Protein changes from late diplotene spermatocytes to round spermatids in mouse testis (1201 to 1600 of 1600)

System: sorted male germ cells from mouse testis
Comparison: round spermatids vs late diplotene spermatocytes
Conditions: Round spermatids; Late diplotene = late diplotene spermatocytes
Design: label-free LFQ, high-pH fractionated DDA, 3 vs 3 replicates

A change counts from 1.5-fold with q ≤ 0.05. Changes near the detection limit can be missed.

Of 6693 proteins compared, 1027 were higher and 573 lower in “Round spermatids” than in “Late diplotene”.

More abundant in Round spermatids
Mlf1 – Myeloid leukemia factor 1  2.1x, 3/3 agree
Agtpbp1 – Cytosolic carboxypeptidase 1  2.1x, 3/3 agree
Nol7 – U3 small nucleolar RNA-associated protein NOL7  2x, 3/3 agree
Ebna1bp2 – Probable rRNA-processing protein EBP2  2x, 3/3 agree
Slx9 – Ribosome biogenesis protein SLX9 homolog  2x, 3/3 agree
Tdp2 – Tyrosyl-DNA phosphodiesterase 2  2x, 3/3 agree
Abhd17b – Alpha/beta hydrolase domain-containing protein 17B  2x, 3/3 agree
Ddx20 – Probable ATP-dependent RNA helicase DDX20  2x, 3/3 agree
Zpbp2 – Zona pellucida-binding protein 2  2x, 3/3 agree
Thada – tRNA (32-2'-O)-methyltransferase regulator THADA  2x, 3/3 agree
Utp20 – Small subunit processome component 20 homolog  2x, 3/3 agree
Slc12a2 – Solute carrier family 12 member 2  2x, 3/3 agree
S100pbp – S100P-binding protein  2x, 3/3 agree
Col4a2 – Collagen alpha-2(IV) chain  2x, 3/3 agree
Jpt2 – Jupiter microtubule associated homolog 2  2x, 3/3 agree
Txn – Thioredoxin  2x, 3/3 agree
Tfam – Transcription factor A, mitochondrial  2x, 3/3 agree
Dnajb14 – DnaJ homolog subfamily B member 14  2x, 3/3 agree
Nsdhl – Sterol-4-alpha-carboxylate 3-dehydrogenase, decarboxylating  2x, 3/3 agree
Angel1 – Protein angel homolog 1  2x, 3/3 agree
Spink2 – Serine protease inhibitor Kazal-type 2  2x, 3/3 agree
Trim25 – E3 ubiquitin/ISG15 ligase TRIM25  2x, 3/3 agree
Aldoa – Fructose-bisphosphate aldolase A  2x, 3/3 agree
Acot2 – Acyl-coenzyme A thioesterase 2, mitochondrial  2x, 3/3 agree
Gtsf1 – Gametocyte-specific factor 1  2x, 3/3 agree
Ddx31 – ATP-dependent DNA helicase DDX31  2x, 3/3 agree
Fam133b – Protein FAM133B  2x, 3/3 agree
Pdcd11 – Protein RRP5 homolog  2x, 3/3 agree
Catsper2 – Cation channel sperm-associated protein 2  2x, 3/3 agree
Fam185a – Protein FAM185A  2x, 3/3 agree
Dnajb4 – DnaJ homolog subfamily B member 4  2x, 3/3 agree
Pex11g – Peroxisomal membrane protein 11C  2x, 3/3 agree
Iqsec1 – IQ motif and SEC7 domain-containing protein 1  2x, 3/3 agree
Pomt2 – Protein O-mannosyl-transferase 2  2x, 3/3 agree
Gsn – Gelsolin  2x, 3/3 agree
Clk3 – Dual specificity protein kinase CLK3  2x, 3/3 agree
Bccip – BRCA2 and CDKN1A-interacting protein  2x, 3/3 agree
Atg4c – Cysteine protease ATG4C  2x, 3/3 agree
Dab2ip – Disabled homolog 2-interacting protein  2x, 3/3 agree
Fsip2 – Fibrous sheath-interacting protein 2  2x, 3/3 agree
Jmy – Junction-mediating and -regulatory protein  2x, 3/3 agree
Rras – Ras-related protein R-Ras  1.9x, 3/3 agree
Hnrnpa1 – Heterogeneous nuclear ribonucleoprotein A1  1.9x, 3/3 agree
Purb – Transcriptional regulator protein Pur-beta  1.9x, 3/3 agree
Pycr3 – Pyrroline-5-carboxylate reductase 3  1.9x, 3/3 agree
Tuba4a – Tubulin alpha-4A chain  1.9x, 3/3 agree
Fastk – Fas-activated serine/threonine kinase  1.9x, 3/3 agree
Pphln1 – Periphilin-1  1.9x, 3/3 agree
Kiz – Centrosomal protein kizuna  1.9x, 3/3 agree
Chchd2 – Coiled-coil-helix-coiled-coil-helix domain-containing protein 2  1.9x, 3/3 agree
Cep57 – Centrosomal protein of 57 kDa  1.9x, 3/3 agree
Ezh2 – Histone-lysine N-methyltransferase EZH2  1.9x, 3/3 agree
Asap1 – Arf-GAP with SH3 domain, ANK repeat and PH domain-containing protein 1  1.9x, 3/3 agree
Xpnpep1 – Xaa-Pro aminopeptidase 1  1.9x, 3/3 agree
Ip6k1 – Inositol hexakisphosphate kinase 1  1.9x, 3/3 agree
Eif1ad – Probable RNA-binding protein EIF1AD  1.9x, 3/3 agree
Bzw2 – eIF5-mimic protein 1  1.9x, 3/3 agree
Akr1b8 – Aldose reductase-related protein 2  1.9x, 3/3 agree
Tbl3 – Transducin beta-like protein 3  1.9x, 3/3 agree
Ddb2 – DNA damage-binding protein 2  1.9x, 3/3 agree
Mbd2 – Methyl-CpG-binding domain protein 2  1.9x, 3/3 agree
Ddah1 – N(G),N(G)-dimethylarginine dimethylaminohydrolase 1  1.9x, 3/3 agree
Gart – Trifunctional purine biosynthetic protein adenosine-3  1.9x, 3/3 agree
Abraxas2 – BRISC complex subunit Abraxas 2  1.9x, 3/3 agree
Ddhd1 – Phospholipase DDHD1  1.9x, 3/3 agree
Mapkap1 – Target of rapamycin complex 2 subunit MAPKAP1  1.9x, 3/3 agree
Ccdc158 – Coiled-coil domain-containing protein 158  1.9x, 3/3 agree
Rrn3 – RNA polymerase I-specific transcription initiation factor RRN3  1.9x, 3/3 agree
Mcm2 – DNA replication licensing factor MCM2  1.9x, 3/3 agree
Hebp1 – Heme-binding protein 1  1.9x, 3/3 agree
Aldoc – Fructose-bisphosphate aldolase C  1.9x, 3/3 agree
Sp2 – Transcription factor Sp2  1.9x, 3/3 agree
Rad9b – Cell cycle checkpoint control protein RAD9B  1.9x, 3/3 agree
Cracd – Capping protein-inhibiting regulator of actin dynamics  1.9x, 3/3 agree
Lage3 – EKC/KEOPS complex subunit Lage3  1.9x, 3/3 agree
Slc25a25 – Mitochondrial adenyl nucleotide antiporter SLC25A25  1.9x, 3/3 agree
Dek – Protein DEK  1.9x, 3/3 agree
Snrnp27 – U4/U6.U5 small nuclear ribonucleoprotein 27 kDa protein  1.9x, 3/3 agree
Pdrg1 – p53 and DNA damage-regulated protein 1  1.9x, 3/3 agree
Elavl2 – ELAV-like protein 2  1.9x, 3/3 agree
Eid3 – EP300-interacting inhibitor of differentiation 3  1.8x, 3/3 agree
Rnf138 – E3 ubiquitin-protein ligase RNF138  1.8x, 3/3 agree
Sppl2b – Signal peptide peptidase-like 2B  1.8x, 3/3 agree
Mcm3 – DNA replication licensing factor MCM3  1.8x, 3/3 agree
Rnaseh2a – Ribonuclease H2 subunit A  1.8x, 3/3 agree
Kif27 – Kinesin-like protein KIF27  1.8x, 3/3 agree
Pogz – Pogo transposable element with ZNF domain  1.8x, 3/3 agree
Knop1 – Lysine-rich nucleolar protein 1  1.8x, 3/3 agree
Pkd2l2 – Polycystin-2-like protein 2  1.8x, 3/3 agree
Mcm6 – DNA replication licensing factor MCM6  1.8x, 3/3 agree
Ipo8 – Importin-8  1.8x, 3/3 agree
Ehd1 – EH domain-containing protein 1  1.8x, 3/3 agree
Mapk8ip3 – C-Jun-amino-terminal kinase-interacting protein 3  1.8x, 3/3 agree
Arl6ip4 – ADP-ribosylation factor-like protein 6-interacting protein 4  1.8x, 3/3 agree
Papolb – Poly(A) polymerase beta  1.8x, 3/3 agree
Chpf – Chondroitin sulfate synthase 2  1.8x, 3/3 agree
Fam50a – Protein FAM50A  1.8x, 3/3 agree
Dnajb3 – DnaJ homolog subfamily B member 3  1.8x, 3/3 agree
Fdps – Farnesyl pyrophosphate synthase  1.8x, 3/3 agree
Entpd5 – Ectonucleoside triphosphate diphosphohydrolase 5  1.8x, 3/3 agree
Btf3 – Transcription factor BTF3  1.8x, 3/3 agree
Rad21l1 – Double-strand-break repair protein rad21-like protein 1  1.8x, 3/3 agree
Pus7 – Pseudouridylate synthase 7 homolog  1.8x, 3/3 agree
Sgsm3 – Small G protein signaling modulator 3  1.8x, 3/3 agree
St8sia4 – CMP-N-acetylneuraminate-poly-alpha-2,8-sialyltransferase  1.8x, 3/3 agree
Crebbp – Histone lysine acetyltransferase CREBBP  1.8x, 3/3 agree
Spag9 – C-Jun-amino-terminal kinase-interacting protein 4  1.8x, 3/3 agree
Stk36 – Serine/threonine-protein kinase 36  1.8x, 3/3 agree
Nme2 – Nucleoside diphosphate kinase B  1.8x, 3/3 agree
Lgals1 – Galectin-1  1.8x, 3/3 agree
Rps6ka1 – Ribosomal protein S6 kinase alpha-1  1.8x, 3/3 agree
Wipf2 – WAS/WASL-interacting protein family member 2  1.8x, 3/3 agree
Nfkbil1 – NF-kappa-B inhibitor-like protein 1  1.8x, 3/3 agree
Hspbap1 – HSPB1-associated protein 1  1.8x, 3/3 agree
Dhx32 – Putative pre-mRNA-splicing factor ATP-dependent RNA helicase DHX32  1.8x, 3/3 agree
Ttc1 – Tetratricopeptide repeat protein 1  1.8x, 3/3 agree
Isg20l2 – Interferon-stimulated 20 kDa exonuclease-like 2  1.8x, 3/3 agree
Ahctf1 – Protein ELYS  1.8x, 3/3 agree
Calu – Calumenin  1.8x, 3/3 agree
Hadh – Hydroxyacyl-coenzyme A dehydrogenase, mitochondrial  1.8x, 3/3 agree
Ptpn12 – Tyrosine-protein phosphatase non-receptor type 12  1.8x, 3/3 agree
Wdr74 – WD repeat-containing protein 74  1.8x, 3/3 agree
Capg – Macrophage-capping protein  1.8x, 3/3 agree
Hddc2 – 5'-deoxynucleotidase HDDC2  1.8x, 3/3 agree
Phgdh – D-3-phosphoglycerate dehydrogenase  1.8x, 3/3 agree
Acrbp – Acrosin-binding protein  1.8x, 3/3 agree
Q5EBG8 – Uncharacterized protein C1orf50 homolog  1.8x, 3/3 agree
Fbxo42 – F-box only protein 42  1.8x, 3/3 agree
Acsf2 – Medium-chain acyl-CoA ligase ACSF2, mitochondrial  1.8x, 3/3 agree
Unc119b – Protein unc-119 homolog B  1.8x, 3/3 agree
Arhgap1 – Rho GTPase-activating protein 1  1.8x, 3/3 agree
Qsox1 – Sulfhydryl oxidase 1  1.8x, 3/3 agree
Ccpg1 – Cell cycle progression protein 1  1.8x, 3/3 agree
Bad – Bcl2-associated agonist of cell death  1.8x, 3/3 agree
Lrrc36 – Leucine-rich repeat-containing protein 36  1.8x, 3/3 agree
Tnrc6a – Trinucleotide repeat-containing gene 6A protein  1.8x, 3/3 agree
Rad17 – Cell cycle checkpoint protein RAD17  1.8x, 3/3 agree
Arpc5 – Actin-related protein 2/3 complex subunit 5  1.7x, 3/3 agree
Jak1 – Tyrosine-protein kinase JAK1  1.7x, 3/3 agree
Rpl7l1 – Large ribosomal subunit protein uL30-like 1  1.7x, 3/3 agree
Ggps1 – Geranylgeranyl pyrophosphate synthase  1.7x, 3/3 agree
Ddx21 – Nucleolar RNA helicase 2  1.7x, 3/3 agree
Slc25a5 – ADP/ATP translocase 2  1.7x, 3/3 agree
Airim – AFG2-interacting ribosome maturation factor  1.7x, 3/3 agree
Bub1 – Mitotic checkpoint serine/threonine-protein kinase BUB1  1.7x, 3/3 agree
Dalrd3 – DALR anticodon-binding domain-containing protein 3  1.7x, 3/3 agree
Dstn – Destrin  1.7x, 3/3 agree
Srpra – Signal recognition particle receptor subunit alpha  1.7x, 3/3 agree
Mettl1 – tRNA (guanine-N(7)-)-methyltransferase  1.7x, 3/3 agree
Efr3a – Protein EFR3 homolog A  1.7x, 3/3 agree
Fam3a – Protein FAM3A  1.7x, 3/3 agree
Tsc2 – Tuberin  1.7x, 3/3 agree
Gmeb2 – Glucocorticoid modulatory element-binding protein 2  1.7x, 3/3 agree
Ptpn9 – Tyrosine-protein phosphatase non-receptor type 9  1.7x, 3/3 agree
Selenoh – Selenoprotein H  1.7x, 3/3 agree
Cyb5r2 – NADH-cytochrome b5 reductase 2  1.7x, 3/3 agree
Man2b2 – Epididymis-specific alpha-mannosidase  1.7x, 3/3 agree
Rnf7 – RING-box protein 2  1.7x, 3/3 agree
Cinp – Cyclin-dependent kinase 2-interacting protein  1.7x, 3/3 agree
Ccdc117 – Coiled-coil domain-containing protein 117  1.7x, 3/3 agree
Mcm4 – DNA replication licensing factor MCM4  1.7x, 3/3 agree
Adat3 – Probable inactive tRNA-specific adenosine deaminase-like protein 3  1.7x, 3/3 agree
Cdc37l1 – Hsp90 co-chaperone Cdc37-like 1  1.7x, 3/3 agree
Wasl – Actin nucleation-promoting factor WASL  1.7x, 3/3 agree
Acot9/Acot10 – Acyl-coenzyme A thioesterase 9, mitochondrial  1.7x, 3/3 agree
Bsg – Basigin  1.7x, 3/3 agree
Pwp1 – Periodic tryptophan protein 1 homolog  1.7x, 3/3 agree
Anxa2 – Annexin A2  1.7x, 3/3 agree
Phax – Phosphorylated adapter RNA export protein  1.7x, 3/3 agree
Mcm7 – DNA replication licensing factor MCM7  1.7x, 3/3 agree
Gpx1 – Glutathione peroxidase 1  1.7x, 3/3 agree
Uba1 – Ubiquitin-like modifier-activating enzyme 1  1.7x, 3/3 agree
Txndc5 – Thioredoxin domain-containing protein 5  1.7x, 3/3 agree
Taldo1 – Transaldolase  1.7x, 3/3 agree
Serinc3 – Serine incorporator 3  1.7x, 3/3 agree
Ap2a2 – AP-2 complex subunit alpha-2  1.7x, 3/3 agree
Dhcr7 – 7-dehydrocholesterol reductase  1.7x, 3/3 agree
Tdp1 – Tyrosyl-DNA phosphodiesterase 1  1.7x, 3/3 agree
Pbdc1 – Protein PBDC1  1.7x, 3/3 agree
Rpf2 – Ribosome production factor 2 homolog  1.7x, 3/3 agree
Cibar1 – CBY1-interacting BAR domain-containing protein 1  1.7x, 3/3 agree
G6pdx – Glucose-6-phosphate 1-dehydrogenase X  1.7x, 3/3 agree
Borcs8 – BLOC-1-related complex subunit 8  1.7x, 3/3 agree
Itfg1 – T-cell immunomodulatory protein  1.7x, 3/3 agree
Stk38l – Serine/threonine-protein kinase 38-like  1.7x, 3/3 agree
Ag2 – Uncharacterized protein C11orf96 homolog  1.7x, 3/3 agree
Espn – Espin  1.7x, 3/3 agree
Csrp1 – Cysteine and glycine-rich protein 1  1.7x, 3/3 agree
Tor1aip1 – Torsin-1A-interacting protein 1  1.7x, 3/3 agree
Mapk1 – Mitogen-activated protein kinase 1  1.7x, 3/3 agree
Camsap1 – Calmodulin-regulated spectrin-associated protein 1  1.7x, 3/3 agree
Rbks – Ribokinase  1.7x, 3/3 agree
Trir – Telomerase RNA component interacting RNase  1.7x, 3/3 agree
Pld3 – 5'-3' exonuclease PLD3  1.7x, 3/3 agree
Ccdc22 – Coiled-coil domain-containing protein 22  1.7x, 3/3 agree
Anapc1 – Anaphase-promoting complex subunit 1  1.7x, 3/3 agree
Pgrmc1 – Membrane-associated progesterone receptor component 1  1.7x, 3/3 agree
Samd8 – Sphingomyelin synthase-related protein 1  1.7x, 3/3 agree
Max – Protein max  1.7x, 3/3 agree
Ccdc90b – Coiled-coil domain-containing protein 90B, mitochondrial  1.7x, 3/3 agree
Zbed3 – Zinc finger BED domain-containing protein 3  1.7x, 3/3 agree
Mapk3 – Mitogen-activated protein kinase 3  1.7x, 3/3 agree
Hcfc1 – Host cell factor 1  1.7x, 3/3 agree
Zmiz2 – Zinc finger MIZ domain-containing protein 2  1.7x, 3/3 agree
Timm17b – Mitochondrial import inner membrane translocase subunit Tim17-B  1.7x, 3/3 agree
Thoc7 – THO complex subunit 7 homolog  1.7x, 3/3 agree
Drap1 – Dr1-associated corepressor  1.7x, 3/3 agree
Lmnb2 – Lamin-B2  1.7x, 3/3 agree
Hk1 – Hexokinase-1  1.7x, 3/3 agree
Chmp2a – Charged multivesicular body protein 2a  1.7x, 3/3 agree
Jcad – Junctional cadherin 5-associated protein  1.7x, 3/3 agree
Nckap1 – Nck-associated protein 1  1.6x, 3/3 agree
Spata33 – Spermatogenesis-associated protein 33  1.6x, 3/3 agree
Nktr – NK-tumor recognition protein  1.6x, 3/3 agree
Fndc3a – Fibronectin type-III domain-containing protein 3A  1.6x, 3/3 agree
Cpt1c – Palmitoyl thioesterase CPT1C  1.6x, 3/3 agree
Tsr2 – Pre-rRNA-processing protein TSR2 homolog  1.6x, 3/3 agree
Cpne3 – Copine-3  1.6x, 3/3 agree
Nol11 – Nucleolar protein 11  1.6x, 3/3 agree
Arhgap35 – Rho GTPase-activating protein 35  1.6x, 3/3 agree
Dnajb9 – DnaJ homolog subfamily B member 9  1.6x, 3/3 agree
Dnai1 – Dynein axonemal intermediate chain 1  1.6x, 3/3 agree
Znrd2 – Protein ZNRD2  1.6x, 3/3 agree
Pptc7 – Protein phosphatase PTC7 homolog  1.6x, 3/3 agree
Fer – Tyrosine-protein kinase Fer  1.6x, 3/3 agree
Cdv3 – Protein CDV3  1.6x, 3/3 agree
Ptk2 – Focal adhesion kinase 1  1.6x, 3/3 agree
Reep6 – Receptor expression-enhancing protein 6  1.6x, 3/3 agree
Stam – Signal transducing adapter molecule 1  1.6x, 3/3 agree
Ydjc – Carbohydrate deacetylase  1.6x, 2/2 agree
Gatad2b – Transcriptional repressor p66-beta  1.6x, 3/3 agree
Rhbdd3 – Rhomboid domain-containing protein 3  1.6x, 3/3 agree
Kif1b – Kinesin-like protein KIF1B  1.6x, 3/3 agree
Pias4 – E3 SUMO-protein ligase PIAS4  1.6x, 3/3 agree
Add3 – Gamma-adducin  1.6x, 3/3 agree
Hint1 – Adenosine 5'-monophosphoramidase HINT1  1.6x, 3/3 agree
Pdcl2 – Phosducin-like protein 2  1.6x, 3/3 agree
Sub1 – Activated RNA polymerase II transcriptional coactivator p15  1.6x, 3/3 agree
Gnai3 – Guanine nucleotide-binding protein G(i) subunit alpha-3  1.6x, 3/3 agree
Gnas – Guanine nucleotide-binding protein G(s) subunit alpha isoforms XLas  1.6x, 3/3 agree
Tpd52l2 – Tumor protein D54  1.6x, 3/3 agree
Psmc3ip – Homologous-pairing protein 2 homolog  1.6x, 3/3 agree
Pals2 – Protein PALS2  1.6x, 3/3 agree
Bpgm – Bisphosphoglycerate mutase  1.6x, 3/3 agree
Map4 – Microtubule-associated protein 4  1.6x, 3/3 agree
Rap2c – Ras-related protein Rap-2c  1.6x, 3/3 agree
Elapor1 – Endosome/lysosome-associated apoptosis and autophagy regulator 1  1.6x, 3/3 agree
Eif4g1 – Eukaryotic translation initiation factor 4 gamma 1  1.6x, 3/3 agree
Drc1 – Dynein regulatory complex protein 1  1.6x, 3/3 agree
N4bp2l2 – NEDD4-binding protein 2-like 2  1.6x, 3/3 agree
Agtrap – Type-1 angiotensin II receptor-associated protein  1.6x, 3/3 agree
Nmt2 – Glycylpeptide N-tetradecanoyltransferase 2  1.6x, 3/3 agree
Ankmy1 – Ankyrin repeat and MYND domain-containing protein 1  1.6x, 3/3 agree
Champ1 – Chromosome alignment-maintaining phosphoprotein 1  1.6x, 3/3 agree
Suz12 – Polycomb protein Suz12  1.6x, 3/3 agree
Dvl1 – Segment polarity protein dishevelled homolog DVL-1  1.6x, 3/3 agree
Syne2 – Nesprin-2  1.6x, 3/3 agree
Kdm5b – Lysine-specific demethylase 5B  1.6x, 3/3 agree
Grb2 – Growth factor receptor-bound protein 2  1.6x, 3/3 agree
Wdr46 – WD repeat-containing protein 46  1.6x, 3/3 agree
Wdr75 – WD repeat-containing protein 75  1.6x, 3/3 agree
Ubac2 – Ubiquitin-associated domain-containing protein 2  1.6x, 3/3 agree
Wdr90 – WD repeat-containing protein 90  1.6x, 3/3 agree
Kif9 – Kinesin-like protein KIF9  1.6x, 3/3 agree
Sycp1 – Synaptonemal complex protein 1  1.6x, 3/3 agree
Vcl – Vinculin  1.6x, 3/3 agree
Mtco1 – Cytochrome c oxidase subunit 1  1.6x, 3/3 agree
Rwdd4 – RWD domain-containing protein 4  1.6x, 3/3 agree
Polr3b – DNA-directed RNA polymerase III subunit RPC2  1.6x, 3/3 agree
Nup50 – Nuclear pore complex protein Nup50  1.6x, 3/3 agree
Snap23 – Synaptosomal-associated protein 23  1.6x, 3/3 agree
Galt – Galactose-1-phosphate uridylyltransferase  1.6x, 3/3 agree
Mta3 – Metastasis-associated protein MTA3  1.6x, 3/3 agree
Psph – Phosphoserine phosphatase  1.6x, 3/3 agree
Vps26b – Vacuolar protein sorting-associated protein 26B  1.6x, 3/3 agree
Gmps – GMP synthase [glutamine-hydrolyzing]  1.6x, 3/3 agree
Bysl – Bystin  1.6x, 3/3 agree
Arhgap32 – Rho GTPase-activating protein 32  1.6x, 3/3 agree
Nop14 – Nucleolar protein 14  1.6x, 3/3 agree
Tmx3 – Protein disulfide-isomerase TMX3  1.6x, 3/3 agree
Cage1 – Cancer-associated gene 1 protein homolog  1.6x, 3/3 agree
Ppp1r12a – Protein phosphatase 1 regulatory subunit 12A  1.6x, 3/3 agree
Iqcb1 – IQ calmodulin-binding motif-containing protein 1  1.6x, 3/3 agree
Yif1a – Protein YIF1A  1.6x, 3/3 agree
Aco1 – Cytoplasmic aconitate hydratase  1.6x, 3/3 agree
Rsbn1 – Lysine-specific demethylase 9  1.6x, 3/3 agree
Sugt1 – Protein SGT1 homolog  1.6x, 3/3 agree
Noc4l – Nucleolar complex protein 4 homolog  1.6x, 3/3 agree
Mageb4 – Melanoma-associated antigen B4  1.6x, 3/3 agree
Crabp1 – Cellular retinoic acid-binding protein 1  1.6x, 3/3 agree
Rrp1 – Ribosomal RNA processing protein 1 homolog A  1.6x, 3/3 agree
Usp8 – Ubiquitin carboxyl-terminal hydrolase 8  1.6x, 3/3 agree
Ddx27 – Probable ATP-dependent RNA helicase DDX27  1.6x, 3/3 agree
Hp1bp3 – Heterochromatin protein 1-binding protein 3  1.6x, 3/3 agree
Crip2 – Cysteine-rich protein 2  1.6x, 3/3 agree
Cfap61 – Cilia- and flagella-associated protein 61  1.6x, 3/3 agree
Gfpt1 – Glutamine--fructose-6-phosphate aminotransferase [isomerizing] 1  1.6x, 3/3 agree
Ppp1r7 – Protein phosphatase 1 regulatory subunit 7  1.6x, 3/3 agree
Zc2hc1a – Zinc finger C2HC domain-containing protein 1A  1.6x, 3/3 agree
Aff4 – AF4/FMR2 family member 4  1.6x, 3/3 agree
Nudt18 – 8-oxo-dGDP phosphatase NUDT18  1.6x, 3/3 agree
Dnajc21 – DnaJ homolog subfamily C member 21  1.6x, 3/3 agree
Pick1 – PRKCA-binding protein  1.6x, 3/3 agree
Efhc1 – EF-hand domain-containing protein 1  1.6x, 3/3 agree
Magi3 – Membrane-associated guanylate kinase, WW and PDZ domain-containing protein 3  1.5x, 3/3 agree
Clns1a – Methylosome subunit pICln  1.5x, 3/3 agree
Dynlt2 – Dynein light chain Tctex-type protein 2  1.5x, 3/3 agree
Mtor – Serine/threonine-protein kinase mTOR  1.5x, 3/3 agree
Cyth2 – Cytohesin-2  1.5x, 3/3 agree
Cmss1 – Protein CMSS1  1.5x, 3/3 agree
Copg1 – Coatomer subunit gamma-1  1.5x, 3/3 agree
Ubxn7 – UBX domain-containing protein 7  1.5x, 3/3 agree
Ncbp2 – Nuclear cap-binding protein subunit 2  1.5x, 3/3 agree
Cds1 – Phosphatidate cytidylyltransferase 1  1.5x, 3/3 agree
Fhl3 – Four and a half LIM domains protein 3  1.5x, 3/3 agree
Rps19bp1 – Active regulator of SIRT1  1.5x, 3/3 agree
Esf1 – ESF1 homolog  1.5x, 3/3 agree
Zfyve16 – Zinc finger FYVE domain-containing protein 16  1.5x, 3/3 agree
Gstp1/Gstp2 – Glutathione S-transferase P 1  1.5x, 3/3 agree
Cisd3 – CDGSH iron-sulfur domain-containing protein 3, mitochondrial  1.5x, 3/3 agree
Impdh2 – Inosine-5'-monophosphate dehydrogenase 2  1.5x, 3/3 agree
Drc3 – Dynein regulatory complex subunit 3  1.5x, 3/3 agree
Ccdc40 – Coiled-coil domain-containing protein 40  1.5x, 3/3 agree
Ngly1 – Peptide-N(4)-(N-acetyl-beta-glucosaminyl)asparagine amidase  1.5x, 3/3 agree
Otud7b – OTU domain-containing protein 7B  1.5x, 3/3 agree
Rps27l/Rps27 – Small ribosomal subunit protein eS27-like  1.5x, 3/3 agree
Aatf – Protein AATF  1.5x, 3/3 agree
Crlf3 – Cytokine receptor-like factor 3  1.5x, 3/3 agree
Nop2 – 28S rRNA (cytosine-C(5))-methyltransferase  1.5x, 3/3 agree
Afg2a – ATPase family gene 2 protein homolog A  1.5x, 3/3 agree
Pnpla7 – Patatin-like phospholipase domain-containing protein 7  1.5x, 3/3 agree
Stk11 – Serine/threonine-protein kinase STK11  1.5x, 3/3 agree
Dctpp1 – dCTP pyrophosphatase 1  1.5x, 3/3 agree
Id4 – DNA-binding protein inhibitor ID-4  1.5x, 3/3 agree
Gga3 – ADP-ribosylation factor-binding protein GGA3  1.5x, 3/3 agree
Dpy19l2 – Probable C-mannosyltransferase DPY19L2  1.5x, 3/3 agree
Baz1b – Tyrosine-protein kinase BAZ1B  1.5x, 3/3 agree
Fen1 – Flap endonuclease 1  1.5x, 3/3 agree
Cluh – Clustered mitochondria protein homolog  1.5x, 3/3 agree
Gnl3 – Guanine nucleotide-binding protein-like 3  1.5x, 3/3 agree
Crk – Adapter molecule crk  1.5x, 3/3 agree
Raf1 – RAF proto-oncogene serine/threonine-protein kinase  1.5x, 3/3 agree
Anp32a – Acidic leucine-rich nuclear phosphoprotein 32 family member A  1.5x, 3/3 agree
Ccdc86 – Coiled-coil domain-containing protein 86  1.5x, 3/3 agree
Sh3bgrl2 – SH3 domain-binding glutamic acid-rich-like protein 2  1.5x, 3/3 agree
Khdc4 – KH homology domain-containing protein 4  1.5x, 3/3 agree
Ampd2 – AMP deaminase 2  1.5x, 3/3 agree
Cdt1 – DNA replication factor Cdt1  1.5x, 3/3 agree
Cpa5/Cpa1 – Carboxypeptidase A5  1.5x, 3/3 agree
Celf2 – CUGBP Elav-like family member 2  1.5x, 3/3 agree
Amdhd2 – N-acetylglucosamine-6-phosphate deacetylase  1.5x, 3/3 agree
Pfkp – ATP-dependent 6-phosphofructokinase, platelet type  1.5x, 3/3 agree
Sde2 – Splicing regulator SDE2  1.5x, 3/3 agree
Ezh1 – Histone-lysine N-methyltransferase EZH1  1.5x, 3/3 agree
Mttp – Microsomal triglyceride transfer protein large subunit  1.5x, 3/3 agree
Abcf1 – ATP-binding cassette sub-family F member 1  1.5x, 3/3 agree
Brd4 – Bromodomain-containing protein 4  1.5x, 3/3 agree
Guk1 – Guanylate kinase  1.5x, 3/3 agree
Chmp2b – Charged multivesicular body protein 2b  1.5x, 3/3 agree
Map2k3 – Dual specificity mitogen-activated protein kinase kinase 3  1.5x, 3/3 agree
Vti1b – Vesicle transport through interaction with t-SNAREs homolog 1B  1.5x, 3/3 agree
Chp1 – Calcineurin B homologous protein 1  1.5x, 3/3 agree
Atg101 – Autophagy-related protein 101  1.5x, 3/3 agree
Fkbpl – FK506-binding protein-like  1.5x, 3/3 agree
Xylb – Xylulose kinase  1.5x, 3/3 agree
Znf771 – Zinc finger protein 771  1.5x, 3/3 agree

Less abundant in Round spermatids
Nop53 – Ribosome biogenesis protein NOP53  1.5x, 3/3 agree
Col16a1 – Collagen alpha-1(XVI) chain  1.5x, 3/3 agree
Metap1d – Methionine aminopeptidase 1D, mitochondrial  1.5x, 3/3 agree
Dnah2 – Dynein axonemal heavy chain 2  1.5x, 3/3 agree
Kifc1 – Kinesin-like protein KIFC1  1.5x, 3/3 agree
Dlgap5 – Disks large-associated protein 5  1.5x, 3/3 agree
Kash5 – Protein KASH5  1.5x, 3/3 agree
Pnldc1 – Poly(A)-specific ribonuclease PNLDC1  1.5x, 3/3 agree
Catsperg2 – Cation channel sperm-associated auxiliary subunit gamma 2  1.5x, 3/3 agree
Med22 – Mediator of RNA polymerase II transcription subunit 22  1.5x, 3/3 agree
Vrk2 – Serine/threonine-protein kinase VRK2  1.5x, 3/3 agree
Tdrd12 – Putative ATP-dependent RNA helicase TDRD12  1.5x, 3/3 agree
Atad1 – Outer mitochondrial transmembrane helix translocase  1.5x, 3/3 agree
Cenpv – Centromere protein V  1.5x, 3/3 agree
Rprd1b – Regulation of nuclear pre-mRNA domain-containing protein 1B  1.5x, 3/3 agree
Coq5 – 2-methoxy-6-polyprenyl-1,4-benzoquinol methylase, mitochondrial  1.5x, 3/3 agree
Selenot – Thioredoxin reductase-like selenoprotein T  1.5x, 3/3 agree
Rfx5 – DNA-binding protein Rfx5  1.5x, 3/3 agree
Mb21d2 – Nucleotidyltransferase MB21D2  1.5x, 3/3 agree
Rprd2 – Regulation of nuclear pre-mRNA domain-containing protein 2  1.5x, 3/3 agree
Gle1 – mRNA export factor GLE1  1.5x, 3/3 agree
Mtatp8 – ATP synthase F(0) complex subunit 8  1.5x, 3/3 agree
Letm2 – LETM1 domain-containing protein LETM2, mitochondrial  1.5x, 3/3 agree
Abhd17c – Alpha/beta hydrolase domain-containing protein 17C  1.5x, 3/3 agree
Hint3 – Adenosine 5'-monophosphoramidase HINT3  1.5x, 3/3 agree
Cfap221 – Cilia- and flagella-associated protein 221  1.5x, 3/3 agree
Mis12 – Protein MIS12 homolog  1.5x, 3/3 agree
Mcm3ap – Germinal-center associated nuclear protein  1.5x, 3/3 agree
Tbc1d12 – TBC1 domain family member 12  1.5x, 3/3 agree
Ufl1 – E3 UFM1-protein ligase 1  1.5x, 3/3 agree
Spag17 – Sperm-associated antigen 17  1.5x, 3/3 agree
Ift70a1 – Intraflagellar transport protein 70A1  1.5x, 3/3 agree
Ift20 – Intraflagellar transport protein 20 homolog  1.5x, 3/3 agree
Ankle2 – Ankyrin repeat and LEM domain-containing protein 2  1.5x, 3/3 agree